BP3489, CinA C-terminal domain-containing protein, Bordetella pertussis

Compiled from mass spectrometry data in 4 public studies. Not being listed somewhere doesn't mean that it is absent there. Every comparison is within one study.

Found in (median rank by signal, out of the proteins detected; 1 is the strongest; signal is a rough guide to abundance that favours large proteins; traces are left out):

cultured cells: no. 470 of 1900 (2 studies, 130 to 800)

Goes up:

Bordetella pertussis Tohama I cultured in Steiner-Scholte medium; hfq deletion vs wild type, both in iron-replete medium: quantified only in hfq mutant iron-replete (n=4)
Bordetella pertussis Tohama I cultured in Steiner-Scholte medium; hfq deletion vs wild type, both in iron-depleted medium: 2.9x (n=4)
Bordetella pertussis Tohama I cultured in Steiner-Scholte medium; iron-depleted vs iron-replete medium, wild type: quantified only in WT iron-depleted (n=4)
Bordetella pertussis Tohama I cultured in Steiner-Scholte medium; iron-depleted vs iron-replete medium, hfq mutant: 2.2x (n=4)
Bordetella pertussis Tohama I cells from batch bioreactor cultures in chemically defined Stainer-Scholte-derived medium; 18 h 45 min vs 12 h of batch culture: 1.7x (n=3)